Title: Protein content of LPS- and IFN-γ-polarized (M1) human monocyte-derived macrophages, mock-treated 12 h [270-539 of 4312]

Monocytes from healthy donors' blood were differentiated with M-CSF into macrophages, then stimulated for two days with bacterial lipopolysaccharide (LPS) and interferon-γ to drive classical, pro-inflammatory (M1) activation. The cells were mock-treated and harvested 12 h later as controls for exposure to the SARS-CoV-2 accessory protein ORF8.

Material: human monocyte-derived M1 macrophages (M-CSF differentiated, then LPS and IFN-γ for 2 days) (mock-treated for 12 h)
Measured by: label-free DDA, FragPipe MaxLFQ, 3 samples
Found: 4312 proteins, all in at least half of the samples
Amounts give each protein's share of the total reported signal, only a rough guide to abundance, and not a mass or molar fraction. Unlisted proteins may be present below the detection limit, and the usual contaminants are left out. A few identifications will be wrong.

gene name,protein name,amount (%)
SDCBP,Syntenin-1,0.055
CALHM6,Calcium homeostasis modulator protein 6,0.055
GPX1,Glutathione peroxidase 1,0.055
HNRNPD,Heterogeneous nuclear ribonucleoprotein D0,0.055
LDHA,L-lactate dehydrogenase A chain,0.055
VAPA,Vesicle-associated membrane protein-associated protein A,0.055
ARPC1B,Actin-related protein 2/3 complex subunit 1B,0.055
FCER1G,High affinity immunoglobulin epsilon receptor subunit gamma,0.055
ARF3,ADP-ribosylation factor 3,0.054
UQCRC1,"Cytochrome b-c1 complex subunit 1, mitochondrial",0.054
ITGB1,Integrin beta-1,0.054
ATP5F1D,"ATP synthase F(1) complex subunit delta, mitochondrial",0.054
SCARB2,Lysosome membrane protein 2,0.054
CYC1,"Cytochrome c1, heme protein, mitochondrial",0.054
HLA-DRB1,"HLA class II histocompatibility antigen, DRB1 beta chain",0.053
HSPE1,"10 kDa heat shock protein, mitochondrial",0.053
RPL15,Large ribosomal subunit protein eL15,0.053
PC,"Pyruvate carboxylase, mitochondrial",0.053
PRDX4,Peroxiredoxin-4,0.053
PSMA5,Proteasome subunit alpha type-5,0.052
TMEM109,Voltage-gated monoatomic cation channel TMEM109,0.052
APOL2,Apolipoprotein L2,0.052
ACP5,Tartrate-resistant acid phosphatase type 5,0.052
M6PR,Cation-dependent mannose-6-phosphate receptor,0.052
CD59,CD59 glycoprotein,0.052
ACTG1,"Actin, cytoplasmic 2",0.052
MATR3,Matrin-3,0.052
CYB5A,Cytochrome b5,0.052
COMT,Catechol O-methyltransferase,0.052
DECR1,"2,4-dienoyl-CoA reductase [(3E)-enoyl-CoA-producing], mitochondrial",0.051
SLC39A11,Zinc transporter ZIP11,0.051
SSR4,Translocon-associated protein subunit delta,0.051
CD14,Monocyte differentiation antigen CD14,0.051
SIPA1L1,Signal-induced proliferation-associated 1-like protein 1,0.051
XRN2,5'-3' exoribonuclease 2,0.051
MYO1G,Unconventional myosin-Ig,0.051
CLIC1,Chloride intracellular channel protein 1,0.05
H1-3,Histone H1.3,0.05
TUBB4A,Tubulin beta-4A chain,0.05
HLA-E,"HLA class I histocompatibility antigen, alpha chain E",0.05
ARPC5,Actin-related protein 2/3 complex subunit 5,0.05
ZFR,Zinc finger RNA-binding protein,0.05
GLG1,Golgi apparatus protein 1,0.05
SLC25A24,Mitochondrial adenyl nucleotide antiporter SLC25A24,0.05
SERPINB1,Leukocyte elastase inhibitor,0.05
TMEM205,Transmembrane protein 205,0.05
SFXN3,Sideroflexin-3,0.05
GSTP1,Glutathione S-transferase P,0.05
ARL6IP1,ADP-ribosylation factor-like protein 6-interacting protein 1,0.049
CKAP4,Cytoskeleton-associated protein 4,0.049
CLTA,Clathrin light chain A,0.049
ATP5PB,"ATP synthase peripheral stalk subunit b, mitochondrial",0.049
PTPN1,Tyrosine-protein phosphatase non-receptor type 1,0.048
RPL10A,Large ribosomal subunit protein uL1,0.047
RAC2,Ras-related C3 botulinum toxin substrate 2,0.047
HNRNPF,Heterogeneous nuclear ribonucleoprotein F,0.047
LGMN,Legumain,0.047
ATP5F1C,"ATP synthase F(1) complex subunit gamma, mitochondrial",0.047
ALDH1A1,Aldehyde dehydrogenase 1A1,0.046
ATP1A1,Sodium/potassium-transporting ATPase subunit alpha-1,0.046
EIF5A,Eukaryotic translation initiation factor 5A-1,0.046
ISG15,Ubiquitin-like protein ISG15,0.045
WDR1,WD repeat-containing protein 1,0.045
DLD,"Dihydrolipoyl dehydrogenase, mitochondrial",0.045
CD81,CD81 antigen,0.045
PSME2,Proteasome activator complex subunit 2,0.045
ACO2,"Aconitate hydratase, mitochondrial",0.045
HNRNPL,Heterogeneous nuclear ribonucleoprotein L,0.045
DLST,"Dihydrolipoyllysine-residue succinyltransferase component of 2-oxoglutarate dehydrogenase complex, mitochondrial",0.045
RPL9,Large ribosomal subunit protein uL6,0.045
RPL7,Large ribosomal subunit protein uL30,0.045
SEC61A1,Protein transport protein Sec61 subunit alpha isoform 1,0.045
ST13,Hsc70-interacting protein,0.044
TMX1,Thioredoxin-related transmembrane protein 1,0.044
LILRB4,Leukocyte immunoglobulin-like receptor subfamily B member 4,0.044
LAMTOR3,Ragulator complex protein LAMTOR3,0.044
SPCS3,Signal peptidase complex subunit 3,0.044
CAPZA2,F-actin-capping protein subunit alpha-2,0.044
RPS2,Small ribosomal subunit protein uS5,0.044
HSD17B12,Very-long-chain 3-oxoacyl-CoA reductase,0.044
ARHGDIB,Rho GDP-dissociation inhibitor 2,0.044
CORO1C,Coronin-1C,0.044
ARPC3,Actin-related protein 2/3 complex subunit 3,0.044
SQSTM1,Sequestosome-1,0.044
HLA-DQB1,"HLA class II histocompatibility antigen, DQ beta 1 chain",0.044
RPS3A,Small ribosomal subunit protein eS1,0.044
H1-2,Histone H1.2,0.044
HYOU1,Hypoxia up-regulated protein 1,0.044
PPIF,"Peptidyl-prolyl cis-trans isomerase F, mitochondrial",0.043
SAMHD1,Deoxynucleoside triphosphate triphosphohydrolase SAMHD1,0.043
CREG1,Protein CREG1,0.043
ACAT1,"Acetyl-CoA acetyltransferase, mitochondrial",0.043
APMAP,Adipocyte plasma membrane-associated protein,0.043
PGAM1,Phosphoglycerate mutase 1,0.043
GBA1,Lysosomal acid glucosylceramidase,0.043
TPP1,Tripeptidyl-peptidase 1,0.043
ITGAX,Integrin alpha-X,0.043
ALDOC,Fructose-bisphosphate aldolase C,0.043
RPS16,Small ribosomal subunit protein uS9,0.043
YWHAB,14-3-3 protein beta/alpha,0.043
VAMP8,Vesicle-associated membrane protein 8,0.042
ECHS1,"Enoyl-CoA hydratase, mitochondrial",0.042
ATP2A2,Sarcoplasmic/endoplasmic reticulum calcium ATPase 2,0.042
TNFAIP2,Tumor necrosis factor alpha-induced protein 2,0.042
COPS3,COP9 signalosome complex subunit 3,0.042
ACP2,Lysosomal acid phosphatase,0.042
SKIC3,Superkiller complex protein 3,0.041
GSTK1,Glutathione S-transferase kappa 1,0.041
FH,"Fumarate hydratase, mitochondrial",0.041
MTCH2,Mitochondrial carrier homolog 2,0.041
PARK7,Parkinson disease protein 7,0.04
P2RX4,P2X purinoceptor 4,0.04
ANXA6,Annexin A6,0.04
TXNDC12,Thioredoxin domain-containing protein 12,0.04
RPS3,Small ribosomal subunit protein uS3,0.04
RAB1B,Ras-related protein Rab-1B,0.04
HLA-DQA1,"HLA class II histocompatibility antigen, DQ alpha 1 chain",0.04
RPS20,Small ribosomal subunit protein uS10,0.04
CALU,Calumenin,0.04
THBS1,Thrombospondin-1,0.04
NCF1,Neutrophil cytosol factor 1,0.04
IMMT,MICOS complex subunit MIC60,0.04
XRCC5,X-ray repair cross-complementing protein 5,0.04
SRSF3,Serine/arginine-rich splicing factor 3,0.039
PRKDC,DNA-dependent protein kinase catalytic subunit,0.039
PTPRJ,Receptor-type tyrosine-protein phosphatase eta,0.039
RPL14,Large ribosomal subunit protein eL14,0.039
SPTAN1,"Spectrin alpha chain, non-erythrocytic 1",0.039
CNDP2,Cytosolic non-specific dipeptidase,0.039
PML,Protein PML,0.039
LAMTOR1,Ragulator complex protein LAMTOR1,0.039
RPL30,Large ribosomal subunit protein eL30,0.038
RPL18A,Large ribosomal subunit protein eL20,0.038
C1QBP,"Complement component 1 Q subcomponent-binding protein, mitochondrial",0.038
UQCRFS1,"Cytochrome b-c1 complex subunit Rieske, mitochondrial",0.038
SAR1A,Small COPII coat GTPase SAR1A,0.038
HNRNPA3,Heterogeneous nuclear ribonucleoprotein A3,0.038
COX6C,Cytochrome c oxidase subunit 6C,0.038
DHRS7,Dehydrogenase/reductase SDR family member 7,0.038
RPN2,Dolichyl-diphosphooligosaccharide--protein glycosyltransferase subunit 2,0.038
PSMA6,Proteasome subunit alpha type-6,0.037
RPL11,Large ribosomal subunit protein uL5,0.037
TLN1,Talin-1,0.037
COX5B,"Cytochrome c oxidase subunit 5B, mitochondrial",0.037
ATP6V0C,V-type proton ATPase 16 kDa proteolipid subunit c,0.037
DNAJB11,DnaJ homolog subfamily B member 11,0.037
RPL22,Large ribosomal subunit protein eL22,0.037
RPL6,Large ribosomal subunit protein eL6,0.037
TMEM33,Transmembrane protein 33,0.037
MVP,Major vault protein,0.036
CYCS,Cytochrome c,0.036
GPD2,"Glycerol-3-phosphate dehydrogenase, mitochondrial",0.036
RAB11B,Ras-related protein Rab-11B,0.036
AGPS,"Alkyldihydroxyacetonephosphate synthase, peroxisomal",0.036
STXBP2,Syntaxin-binding protein 2,0.036
SOAT1,Sterol O-acyltransferase 1,0.036
HNRNPH2,Heterogeneous nuclear ribonucleoprotein H2,0.036
PTBP1,Polypyrimidine tract-binding protein 1,0.036
SLC16A3,Monocarboxylate transporter 4,0.036
ACOT1,Acyl-coenzyme A thioesterase 1,0.035
NNT,"NAD(P) transhydrogenase, mitochondrial",0.035
RPS6,Small ribosomal subunit protein eS6,0.035
NINJ1,Ninjurin-1,0.035
HMGB1,High mobility group protein B1,0.035
HSPB1,Heat shock protein beta-1,0.035
TECR,Very-long-chain enoyl-CoA reductase,0.035
RPS11,Small ribosomal subunit protein uS17,0.035
SCPEP1,Retinoid-inducible serine carboxypeptidase,0.035
UQCRH,"Cytochrome b-c1 complex subunit 6, mitochondrial",0.035
G6PD,Glucose-6-phosphate 1-dehydrogenase,0.035
PGRMC2,Membrane-associated progesterone receptor component 2,0.035
LASP1,LIM and SH3 domain protein 1,0.035
RPL21,Large ribosomal subunit protein eL21,0.035
HLA-DMA,"HLA class II histocompatibility antigen, DM alpha chain",0.035
RMDN3,Regulator of microtubule dynamics protein 3,0.035
RPL37A,Large ribosomal subunit protein eL43,0.035
PCBP1,Poly(rC)-binding protein 1,0.034
RALB,Ras-related protein Ral-B,0.034
MESD,LRP chaperone MESD,0.034
RAP2B,Ras-related protein Rap-2b,0.034
RPLP0,Large ribosomal subunit protein uL10,0.034
RPS25,Small ribosomal subunit protein eS25,0.034
CD40,Tumor necrosis factor receptor superfamily member 5,0.034
ITPR2,"Inositol 1,4,5-trisphosphate-gated calcium channel ITPR2",0.034
NCL,Nucleolin,0.034
LAMTOR5,Ragulator complex protein LAMTOR5,0.034
NME2,Nucleoside diphosphate kinase B,0.034
ATP6V1C1,V-type proton ATPase subunit C 1,0.034
EEF1D,Elongation factor 1-delta,0.034
LTA4H,Leukotriene A-4 hydrolase,0.033
MANF,Mesencephalic astrocyte-derived neurotrophic factor,0.033
SFPQ,"Splicing factor, proline- and glutamine-rich",0.033
ECI1,"Enoyl-CoA delta isomerase 1, mitochondrial",0.033
BLVRB,Flavin reductase (NADPH),0.033
ATP1B3,Sodium/potassium-transporting ATPase subunit beta-3,0.033
DBI,Acyl-CoA-binding protein,0.033
RPL3,Large ribosomal subunit protein uL3,0.033
RALY,RNA-binding protein Raly,0.033
ACTN4,Alpha-actinin-4,0.033
RAB18,Ras-related protein Rab-18,0.033
STT3B,Dolichyl-diphosphooligosaccharide--protein glycosyltransferase subunit STT3B,0.033
RPS18,Small ribosomal subunit protein uS13,0.032
SYNCRIP,Heterogeneous nuclear ribonucleoprotein Q,0.032
NANS,N-acetylneuraminate-9-phosphate synthase,0.032
PLEK,Pleckstrin,0.032
MNDA,Myeloid cell nuclear differentiation antigen,0.032
PSMA1,Proteasome subunit alpha type-1,0.032
ETFA,"Electron transfer flavoprotein subunit alpha, mitochondrial",0.032
ITGA2B,Integrin alpha-IIb,0.032
EIF4A1,Eukaryotic initiation factor 4A-I,0.032
ATP5MF,"ATP synthase F(0) complex subunit f, mitochondrial",0.032
ATL3,Atlastin-3,0.032
HNRNPA0,Heterogeneous nuclear ribonucleoprotein A0,0.032
RAB8A,Ras-related protein Rab-8A,0.032
FKBP2,Peptidyl-prolyl cis-trans isomerase FKBP2,0.032
ERAP1,Endoplasmic reticulum aminopeptidase 1,0.032
TOM1,Target of Myb1 membrane trafficking protein,0.032
FBP1,"Fructose-1,6-bisphosphatase 1",0.032
ATP6V1H,V-type proton ATPase subunit H,0.032
RPL17,Large ribosomal subunit protein uL22,0.031
RAB2A,Ras-related protein Rab-2A,0.031
PPA1,Inorganic pyrophosphatase,0.031
NUCB1,Nucleobindin-1,0.031
ERO1A,ERO1-like protein alpha,0.031
COX6A1,"Cytochrome c oxidase subunit 6A1, mitochondrial",0.031
GNB4,Guanine nucleotide-binding protein subunit beta-4,0.031
ETFB,Electron transfer flavoprotein subunit beta,0.031
SLC35F6,Solute carrier family 35 member F6,0.031
ESYT1,Extended synaptotagmin-1,0.031
RPL26,Large ribosomal subunit protein uL24,0.031
STX11,Syntaxin-11,0.031
ALDH4A1,"Delta-1-pyrroline-5-carboxylate dehydrogenase, mitochondrial",0.031
GDI2,Rab GDP dissociation inhibitor beta,0.031
CAT,Catalase,0.031
H2AC21,Histone H2A type 2-B,0.031
SYPL1,Synaptophysin-like protein 1,0.031
SUCLG1,"Succinate--CoA ligase [ADP/GDP-forming] subunit alpha, mitochondrial",0.031
FABP5,Fatty acid-binding protein 5,0.031
RHOG,Rho-related GTP-binding protein RhoG,0.03
ABHD12,Lysophosphatidylserine lipase ABHD12,0.03
SLC25A1,"Tricarboxylate transport protein, mitochondrial",0.03
RNH1,Ribonuclease inhibitor,0.03
NPC1,NPC intracellular cholesterol transporter 1,0.03
ACOT9,"Acyl-coenzyme A thioesterase 9, mitochondrial",0.03
LMAN2,Vesicular integral-membrane protein VIP36,0.03
RPL5,Large ribosomal subunit protein uL18,0.03
HVCN1,Voltage-gated hydrogen channel 1,0.03
NIPSNAP2,Protein NipSnap homolog 2,0.03
SPCS2,Signal peptidase complex subunit 2,0.03
RBMX,"RNA-binding motif protein, X chromosome",0.03
CORO1A,Coronin-1A,0.03
LGALS9,Galectin-9,0.03
RPS7,Small ribosomal subunit protein eS7,0.03
POR,NADPH--cytochrome P450 reductase,0.03
RPL19,Large ribosomal subunit protein eL19,0.03
SSBP1,"Single-stranded DNA-binding protein, mitochondrial",0.03
MDH1,"Malate dehydrogenase, cytoplasmic",0.03
CDS2,Phosphatidate cytidylyltransferase 2,0.029
GLS,"Glutaminase kidney isoform, mitochondrial",0.029
GART,Trifunctional purine biosynthetic protein adenosine-3,0.029
ERH,Enhancer of rudimentary homolog,0.029
ILF2,Interleukin enhancer-binding factor 2,0.029
SAP18,Histone deacetylase complex subunit SAP18,0.029
RAB14,Ras-related protein Rab-14,0.029
AHCYL1,S-adenosylhomocysteine hydrolase-like protein 1,0.029
HEXA,Beta-hexosaminidase subunit alpha,0.029
RPS15A,Small ribosomal subunit protein uS8,0.029
STX12,Syntaxin-12,0.029
AK2,"Adenylate kinase 2, mitochondrial",0.029
RPS9,Small ribosomal subunit protein uS4,0.029